Acyl-coenzyme A thioesterase 4 (LOC110255332) in Sus scrofa

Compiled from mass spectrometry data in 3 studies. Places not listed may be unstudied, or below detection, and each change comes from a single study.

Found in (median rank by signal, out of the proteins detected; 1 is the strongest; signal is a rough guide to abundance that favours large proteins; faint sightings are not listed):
granulosa cells [#1200 of 3100 (1 study)]
heart [#870 of 1400 (1 study)]
pancreas [#2900 of 6000 (1 study)]